Protein composition of mouse liver from a high-fat diet and bicyclol study, pooled across diet groups (rows 1–260 of 3120)

Male ICR mice were fed either normal chow or a high-fat diet for 8 weeks to model non-alcoholic fatty liver disease, and one high-fat group also received bicyclol by oral gavage. Bicyclol is a synthetic hepatoprotective drug used clinically in China for liver injury. Liver digests from all groups were labelled with isobaric tags and combined, so this ranking reflects the mixture and not any single condition.

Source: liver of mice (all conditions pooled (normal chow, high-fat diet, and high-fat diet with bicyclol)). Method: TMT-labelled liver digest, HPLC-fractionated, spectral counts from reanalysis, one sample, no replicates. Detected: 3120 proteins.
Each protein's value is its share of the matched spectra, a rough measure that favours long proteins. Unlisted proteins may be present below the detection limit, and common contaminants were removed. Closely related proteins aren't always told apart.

| Gene | Description | Amount (%) |
| --- | --- | --- |
| Cps1 | Carbamoyl-phosphate synthase [ammonia], mitochondrial | 3.3 |
| Hbb-b1 | Hemoglobin subunit beta-1 | 1.3 |
| Bhmt | Betaine--homocysteine S-methyltransferase 1 | 0.96 |
| Alb | Albumin | 0.87 |
| Gstp1 | Glutathione S-transferase P 1 | 0.84 |
| Acaa2 | 3-ketoacyl-CoA thiolase, mitochondrial | 0.75 |
| Atp5f1b | ATP synthase F(1) complex catalytic subunit beta, mitochondrial | 0.74 |
| Glud1 | Glutamate dehydrogenase 1, mitochondrial | 0.7 |
| Atp5f1a | ATP synthase F(1) complex subunit alpha, mitochondrial | 0.67 |
| Hspa8 | Heat shock cognate 71 kDa protein | 0.63 |
| Ca3 | Carbonic anhydrase 3 | 0.62 |
| Selenbp2 | Selenium-binding protein 2 | 0.61 |
| Actb | Actin, cytoplasmic 1 | 0.61 |
| Gstm1 | Glutathione S-transferase Mu 1 | 0.6 |
| Aldh1l1 | Cytosolic 10-formyltetrahydrofolate dehydrogenase | 0.6 |
| Aldob | Fructose-bisphosphate aldolase B | 0.58 |
| Cat | Catalase | 0.57 |
| Hspa5 | Endoplasmic reticulum chaperone BiP | 0.57 |
| Fabp1 | Fatty acid-binding protein, liver | 0.57 |
| Hba | Hemoglobin subunit alpha | 0.54 |
| Scp2 | Sterol carrier protein 2 | 0.51 |
| Aldh2 | Aldehyde dehydrogenase, mitochondrial | 0.5 |
| P4hb | Protein disulfide-isomerase | 0.48 |
| Aldh1a1 | Aldehyde dehydrogenase 1A1 | 0.47 |
| Hsp90ab1 | Heat shock protein HSP 90-beta | 0.47 |
| Hspd1 | 60 kDa heat shock protein, mitochondrial | 0.44 |
| Rgn | Regucalcin | 0.44 |
| Prdx1 | Peroxiredoxin-1 | 0.43 |
| Krt8 | Keratin, type II cytoskeletal 8 | 0.41 |
| Arg1 | Arginase-1 | 0.4 |
| Pc | Pyruvate carboxylase, mitochondrial | 0.39 |
| Ahcy | Adenosylhomocysteinase | 0.38 |
| Eno1 | Alpha-enolase | 0.37 |
| Mup1 | Major urinary protein 1 | 0.36 |
| Gapdh | Glyceraldehyde-3-phosphate dehydrogenase | 0.36 |
| Otc | Ornithine transcarbamylase, mitochondrial | 0.36 |
| Hmgcs2 | Hydroxymethylglutaryl-CoA synthase, mitochondrial | 0.34 |
| Idh1 | Isocitrate dehydrogenase [NADP] cytoplasmic | 0.34 |
| Myh9 | Myosin-9 | 0.34 |
| Dmgdh | Dimethylglycine dehydrogenase, mitochondrial | 0.34 |
| Ass1 | Argininosuccinate synthase | 0.34 |
| Acsl1 | Long-chain-fatty-acid--CoA ligase 1 | 0.33 |
| Pygl | Glycogen phosphorylase, liver form | 0.33 |
| Hspa9 | Stress-70 protein, mitochondrial | 0.33 |
| Ces3a | Carboxylesterase 3A | 0.33 |
| Tf | Serotransferrin | 0.32 |
| Mdh2 | Malate dehydrogenase, mitochondrial | 0.31 |
| Hpd | 4-hydroxyphenylpyruvate dioxygenase | 0.3 |
| Fasn | Fatty acid synthase | 0.3 |
| Pgk1 | Phosphoglycerate kinase 1 | 0.29 |
| Etfb | Electron transfer flavoprotein subunit beta | 0.29 |
| Hadha | Trifunctional enzyme subunit alpha, mitochondrial | 0.29 |
| Aldh6a1 | Methylmalonate-semialdehyde/malonate-semialdehyde dehydrogenase [acylating], mitochondrial | 0.29 |
| Akr1c6 | Estradiol 17 beta-dehydrogenase 5 | 0.29 |
| Etfa | Electron transfer flavoprotein subunit alpha, mitochondrial | 0.29 |
| Ces1d | Carboxylesterase 1D | 0.29 |
| Acat1 | Acetyl-CoA acetyltransferase, mitochondrial | 0.28 |
| Asl | Argininosuccinate lyase | 0.28 |
| Krt18 | Keratin, type I cytoskeletal 18 | 0.28 |
| Pdia3 | Protein disulfide-isomerase A3 | 0.27 |
| Eef1a1 | Elongation factor 1-alpha 1 | 0.27 |
| Uox | Uricase | 0.27 |
| Hsp90b1 | Endoplasmin | 0.27 |
| Got2 | Aspartate aminotransferase, mitochondrial | 0.26 |
| Gpx1 | Glutathione peroxidase 1 | 0.26 |
| Cyp2c29 | Cytochrome P450 2C29 | 0.26 |
| Cyb5a | Cytochrome b5 | 0.25 |
| Tubb4b | Tubulin beta-4B chain | 0.25 |
| Vcp | Transitional endoplasmic reticulum ATPase | 0.25 |
| Acaa1a | 3-ketoacyl-CoA thiolase A, peroxisomal | 0.24 |
| Hbb-b2 | Hemoglobin subunit beta-2 | 0.24 |
| Sod1 | Superoxide dismutase [Cu-Zn] | 0.23 |
| Adh1 | Alcohol dehydrogenase 1 | 0.23 |
| Actn4 | Alpha-actinin-4 | 0.23 |
| Rrbp1 | Ribosome-binding protein 1 | 0.23 |
| Sardh | Sarcosine dehydrogenase, mitochondrial | 0.22 |
| Lap3 | Cytosol aminopeptidase | 0.22 |
| Echs1 | Enoyl-CoA hydratase, mitochondrial | 0.22 |
| Mthfd1 | C-1-tetrahydrofolate synthase, cytoplasmic | 0.22 |
| Gnmt | Glycine N-methyltransferase | 0.21 |
| Aco2 | Aconitate hydratase, mitochondrial | 0.21 |
| Calr | Calreticulin | 0.21 |
| Eef2 | Elongation factor 2 | 0.21 |
| Ftcd | Formimidoyltransferase-cyclodeaminase | 0.21 |
| Sord | Sorbitol dehydrogenase | 0.21 |
| Acox1 | Peroxisomal acyl-coenzyme A oxidase 1 | 0.2 |
| Sdha | Succinate dehydrogenase [ubiquinone] flavoprotein subunit, mitochondrial | 0.2 |
| Ephx2 | Bifunctional epoxide hydrolase 2 | 0.2 |
| Mdh1 | Malate dehydrogenase, cytoplasmic | 0.2 |
| Snd1 | Staphylococcal nuclease domain-containing protein 1 | 0.2 |
| Prdx6 | Peroxiredoxin-6 | 0.2 |
| Tkt | Transketolase | 0.19 |
| Aldh9a1 | 4-trimethylaminobutyraldehyde dehydrogenase | 0.19 |
| Ugt2b17 | UDP-glucuronosyltransferase 2B17 | 0.19 |
| Mgst1 | Microsomal glutathione S-transferase 1 | 0.19 |
| Pdia4 | Protein disulfide-isomerase A4 | 0.19 |
| Mat1a | S-adenosylmethionine synthase isoform type-1 | 0.19 |
| Suclg2 | Succinate--CoA ligase [GDP-forming] subunit beta, mitochondrial | 0.18 |
| Ppia | Peptidyl-prolyl cis-trans isomerase A | 0.18 |
| Cltc | Clathrin heavy chain 1 | 0.18 |
| Hsp90aa1 | Heat shock protein HSP 90-alpha | 0.18 |
| Plec | Plectin | 0.18 |
| Tkfc | Triokinase/FMN cyclase | 0.18 |
| Tuba1c | Tubulin alpha-1C chain | 0.17 |
| Gstm3 | Glutathione S-transferase Mu 3 | 0.17 |
| Rack1 | Small ribosomal subunit protein RACK1 | 0.17 |
| Glo1 | Lactoylglutathione lyase | 0.17 |
| Rida | 2-iminobutanoate/2-iminopropanoate deaminase | 0.17 |
| Acadm | Medium-chain specific acyl-CoA dehydrogenase, mitochondrial | 0.17 |
| Acads | Short-chain specific acyl-CoA dehydrogenase, mitochondrial | 0.17 |
| Cyp1a2 | Cytochrome P450 1A2 | 0.17 |
| Fbp1 | Fructose-1,6-bisphosphatase 1 | 0.16 |
| Gstz1 | Maleylacetoacetate isomerase | 0.16 |
| Adk | Adenosine kinase | 0.16 |
| Ldha | L-lactate dehydrogenase A chain | 0.16 |
| Aldh7a1 | Alpha-aminoadipic semialdehyde dehydrogenase | 0.16 |
| Haao | 3-hydroxyanthranilate 3,4-dioxygenase | 0.16 |
| Hsd17b4 | Peroxisomal multifunctional enzyme type 2 | 0.16 |
| Acadvl | Very long-chain specific acyl-CoA dehydrogenase, mitochondrial | 0.16 |
| Aox3 | Aldehyde oxidase 3 | 0.16 |
| Pgm1 | Phosphoglucomutase-1 | 0.16 |
| Etfdh | Electron transfer flavoprotein-ubiquinone oxidoreductase, mitochondrial | 0.16 |
| Serpina3k | Serine protease inhibitor A3K | 0.16 |
| Gsta3 | Glutathione S-transferase A3 | 0.16 |
| Hdlbp | Vigilin | 0.16 |
| Uqcrc2 | Cytochrome b-c1 complex subunit 2, mitochondrial | 0.16 |
| C3 | Complement C3 | 0.15 |
| Hspe1 | 10 kDa heat shock protein, mitochondrial | 0.15 |
| Cyp2e1 | Cytochrome P450 2E1 | 0.15 |
| Glul | Glutamine synthetase | 0.15 |
| Rdh7 | Retinol dehydrogenase 7 | 0.15 |
| Ehhadh | Peroxisomal bifunctional enzyme | 0.15 |
| Uqcrc1 | Cytochrome b-c1 complex subunit 1, mitochondrial | 0.15 |
| Ces1f | Carboxylesterase 1F | 0.15 |
| Atp1a1 | Sodium/potassium-transporting ATPase subunit alpha-1 | 0.14 |
| Slc27a2 | Long-chain fatty acid transport protein 2 | 0.14 |
| Rps8 | Small ribosomal subunit protein eS8 | 0.14 |
| Apoa1 | Apolipoprotein A-I | 0.14 |
| Hgd | Homogentisate 1,2-dioxygenase | 0.14 |
| Pgrmc1 | Membrane-associated progesterone receptor component 1 | 0.14 |
| Acsf2 | Medium-chain acyl-CoA ligase ACSF2, mitochondrial | 0.14 |
| Ndufs1 | NADH-ubiquinone oxidoreductase 75 kDa subunit, mitochondrial | 0.14 |
| Akr1a1 | Aldo-keto reductase family 1 member A1 | 0.14 |
| H2bc7 | Histone H2B type 1-F/J/L | 0.14 |
| Cyp3a11 | Cytochrome P450 3A11 | 0.14 |
| Park7 | Parkinson disease protein 7 homolog | 0.14 |
| Fah | Fumarylacetoacetase | 0.14 |
| Mttp | Microsomal triglyceride transfer protein large subunit | 0.14 |
| Tpi1 | Triosephosphate isomerase | 0.13 |
| Adh5 | Alcohol dehydrogenase class-3 | 0.13 |
| Ldhd | Probable D-lactate dehydrogenase, mitochondrial | 0.13 |
| Fmo5 | Flavin-containing monooxygenase 5 | 0.13 |
| Hadhb | Trifunctional enzyme subunit beta, mitochondrial | 0.13 |
| Fh | Fumarate hydratase, mitochondrial | 0.13 |
| Aldh4a1 | Delta-1-pyrroline-5-carboxylate dehydrogenase, mitochondrial | 0.13 |
| Sptan1 | Spectrin alpha chain, non-erythrocytic 1 | 0.13 |
| Iqgap2 | Ras GTPase-activating-like protein IQGAP2 | 0.13 |
| Por | NADPH--cytochrome P450 reductase | 0.13 |
| Cyp2f2 | Cytochrome P450 2F2 | 0.13 |
| Hadh | Hydroxyacyl-coenzyme A dehydrogenase, mitochondrial | 0.13 |
| Slc25a5 | ADP/ATP translocase 2 | 0.12 |
| Hspa4 | Heat shock 70 kDa protein 4 | 0.12 |
| Hnrnpa2b1 | Heterogeneous nuclear ribonucleoproteins A2/B1 | 0.12 |
| Pck1 | Phosphoenolpyruvate carboxykinase, cytosolic [GTP] | 0.12 |
| Tst | Thiosulfate sulfurtransferase | 0.12 |
| Spr | Sepiapterin reductase | 0.12 |
| Pcca | Propionyl-CoA carboxylase alpha chain, mitochondrial | 0.12 |
| Sucla2 | Succinate--CoA ligase [ADP-forming] subunit beta, mitochondrial | 0.12 |
| Aifm1 | Apoptosis-inducing factor 1, mitochondrial | 0.12 |
| Rps3 | Small ribosomal subunit protein uS3 | 0.12 |
| Lmna | Prelamin-A/C | 0.12 |
| Aldh8a1 | 2-aminomuconic semialdehyde dehydrogenase | 0.12 |
| Ugp2 | UTP--glucose-1-phosphate uridylyltransferase | 0.12 |
| Aass | Alpha-aminoadipic semialdehyde synthase, mitochondrial | 0.12 |
| Aco1 | Cytoplasmic aconitate hydratase | 0.11 |
| Ephx1 | Epoxide hydrolase 1 | 0.11 |
| Hacl1 | 2-hydroxyacyl-CoA lyase 1 | 0.11 |
| Cox5a | Cytochrome c oxidase subunit 5A, mitochondrial | 0.11 |
| Ywhae | 14-3-3 protein epsilon | 0.11 |
| Ak2 | Adenylate kinase 2, mitochondrial | 0.11 |
| Acadl | Long-chain specific acyl-CoA dehydrogenase, mitochondrial | 0.11 |
| Tln1 | Talin-1 | 0.11 |
| Immt | MICOS complex subunit Mic60 | 0.11 |
| Tufm | Elongation factor Tu, mitochondrial | 0.11 |
| Anxa6 | Annexin A6 | 0.11 |
| Phb1 | Prohibitin 1 | 0.11 |
| Prdx5 | Peroxiredoxin-5, mitochondrial | 0.11 |
| Pebp1 | Phosphatidylethanolamine-binding protein 1 | 0.11 |
| Rps3a | Small ribosomal subunit protein eS1 | 0.11 |
| Acsm1 | Acyl-coenzyme A synthetase ACSM1, mitochondrial | 0.11 |
| H4c1 | Histone H4 | 0.11 |
| Ddt | D-dopachrome decarboxylase | 0.11 |
| Pklr | Pyruvate kinase PKLR | 0.11 |
| Abat | 4-aminobutyrate aminotransferase, mitochondrial | 0.11 |
| Rps4x | Small ribosomal subunit protein eS4 | 0.1 |
| Sec14l2 | SEC14-like protein 2 | 0.1 |
| Atp5f1c | ATP synthase F(1) complex subunit gamma, mitochondrial | 0.1 |
| Dpys | Dihydropyrimidinase | 0.1 |
| Dld | Dihydrolipoyl dehydrogenase, mitochondrial | 0.1 |
| Cox5b | Cytochrome c oxidase subunit 5B, mitochondrial | 0.1 |
| Tgm2 | Protein-glutamine gamma-glutamyltransferase 2 | 0.1 |
| Ppib | Peptidyl-prolyl cis-trans isomerase B | 0.1 |
| Nnt | NAD(P) transhydrogenase, mitochondrial | 0.099 |
| Bphl | Serine hydrolase BPHL | 0.099 |
| Mug1 | Murinoglobulin-1 | 0.098 |
| Gpd1 | Glycerol-3-phosphate dehydrogenase [NAD(+)], cytoplasmic | 0.098 |
| Rpl5 | Large ribosomal subunit protein uL18 | 0.098 |
| Idh2 | Isocitrate dehydrogenase [NADP], mitochondrial | 0.098 |
| Fga | Fibrinogen alpha chain | 0.098 |
| Pa2g4 | Proliferation-associated protein 2G4 | 0.098 |
| Agxt2 | Alanine--glyoxylate aminotransferase 2, mitochondrial | 0.097 |
| Atp5po | ATP synthase peripheral stalk subunit OSCP, mitochondrial | 0.096 |
| Eif4a1 | Eukaryotic initiation factor 4A-I | 0.096 |
| Inmt | Indolethylamine N-methyltransferase | 0.096 |
| Rpl7a | Large ribosomal subunit protein eL8 | 0.095 |
| Rpn1 | Dolichyl-diphosphooligosaccharide--protein glycosyltransferase subunit 1 | 0.095 |
| Rplp2 | Large ribosomal subunit protein P2 | 0.095 |
| Pabpc1 | Polyadenylate-binding protein 1 | 0.095 |
| Trap1 | Heat shock protein 75 kDa, mitochondrial | 0.095 |
| Q91V76 | Ester hydrolase C11orf54 homolog | 0.095 |
| Gsta1 | Glutathione S-transferase A1 | 0.094 |
| Pccb | Propionyl-CoA carboxylase beta chain, mitochondrial | 0.093 |
| Rdx | Radixin | 0.093 |
| Qdpr | Dihydropteridine reductase | 0.093 |
| Cyp4a12a | Cytochrome P450 4A12A | 0.092 |
| Aldh3a2 | Aldehyde dehydrogenase family 3 member A2 | 0.092 |
| Acox2 | Peroxisomal acyl-coenzyme A oxidase 2 | 0.092 |
| Nme1 | Nucleoside diphosphate kinase A | 0.092 |
| Cox4i1 | Cytochrome c oxidase subunit 4 isoform 1, mitochondrial | 0.092 |
| Mtarc2 | Mitochondrial amidoxime reducing component 2 | 0.092 |
| Uba1 | Ubiquitin-like modifier-activating enzyme 1 | 0.091 |
| Shmt1 | Serine hydroxymethyltransferase, cytosolic | 0.091 |
| Ganab | Neutral alpha-glucosidase AB | 0.091 |
| Csad | Cysteine sulfinic acid decarboxylase | 0.09 |
| Psap | Prosaposin | 0.09 |
| Cyp2d9 | Cytochrome P450 2D9 | 0.089 |
| Hmgcl | Hydroxymethylglutaryl-CoA lyase, mitochondrial | 0.089 |
| Pdia6 | Protein disulfide-isomerase A6 | 0.088 |
| Cyp2c50 | Cytochrome P450 2C50 | 0.088 |
| Pfn1 | Profilin-1 | 0.088 |
| Ppa1 | Inorganic pyrophosphatase | 0.088 |
| Gulo | L-gulonolactone oxidase | 0.088 |
| Gc | Vitamin D-binding protein | 0.088 |
| Ces3b | Carboxylesterase 3B | 0.088 |
| Cpt2 | Carnitine O-palmitoyltransferase 2, mitochondrial | 0.087 |
| Gpt | Alanine aminotransferase 1 | 0.087 |
| Decr1 | 2,4-dienoyl-CoA reductase [(3E)-enoyl-CoA-producing], mitochondrial | 0.087 |
| Rpl10 | Large ribosomal subunit protein uL16 | 0.086 |
| Dars1 | Aspartate--tRNA ligase, cytoplasmic | 0.085 |
| Flnb | Filamin-B | 0.085 |
| Sec14l4 | SEC14-like protein 4 | 0.085 |
| Vcl | Vinculin | 0.085 |
| Ncl | Nucleolin | 0.085 |
| Cth | Cystathionine gamma-lyase | 0.085 |
| Phb2 | Prohibitin-2 | 0.085 |
| Shmt2 | Serine hydroxymethyltransferase, mitochondrial | 0.084 |
| Lrp1 | Prolow-density lipoprotein receptor-related protein 1 | 0.084 |
| Anxa5 | Annexin A5 | 0.084 |
| Slc25a13 | Electrogenic aspartate/glutamate antiporter SLC25A13, mitochondrial | 0.084 |
| Ywhaz | 14-3-3 protein zeta/delta | 0.084 |

The top of the list looks like hepatocyte protein, led by carbamoyl-phosphate synthase and other urea cycle enzymes (Otc, Ass1, Arg1), with mitochondrial fatty acid oxidation, one-carbon and ketogenic enzymes such as Bhmt and Hmgcs2 close behind. Hemoglobin chains rank high because the liver holds a lot of blood. Major urinary protein is expected in male mouse liver.